# SWI5 – DNA repair protein SWI5 homolog, Homo sapiens [Q1ZZU3]

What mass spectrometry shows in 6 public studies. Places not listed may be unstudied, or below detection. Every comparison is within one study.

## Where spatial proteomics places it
- nucleus [NCI-H1975 cells, NCI-H2009 cells]

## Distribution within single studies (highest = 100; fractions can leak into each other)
- HCC1937 cells 100, BT-549 cells 64, MDA-MB-231 cells 60, MDA-MB-468 cells 58, down to HCC2157 cells 39

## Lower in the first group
- day 1 vs day 0 of neuronal differentiation — H9 human embryonic stem cells differentiating into induced neurons by NGN2 induction — 1.6-fold (n=2)
- day 2 vs day 0 of neuronal differentiation — H9 human embryonic stem cells differentiating into induced neurons by NGN2 induction — 1.6-fold (n=2)
- day 8 vs day 0 of neuronal differentiation — H9 human embryonic stem cells differentiating into induced neurons by NGN2 induction — 1.7-fold (n=2)
- day 10 vs day 0 of neuronal differentiation — H9 human embryonic stem cells differentiating into induced neurons by NGN2 induction — 1.7-fold (n=2)
- day 12 vs day 0 of neuronal differentiation — H9 human embryonic stem cells differentiating into induced neurons by NGN2 induction — 1.8-fold (n=2)
- JPH203 vs untreated — human MIA PaCa-2 pancreatic cancer cells — 1.4-fold (n=3)
- PRLX-93936 (500 nM, 10 h) vs DMSO — human PANC-1 pancreatic cancer cells — 1.8-fold (n=3)
- differentiated vs undifferentiated, wild type — human SH-SY5Y neuroblastoma cells — quantified only in Undiff WT (n=3)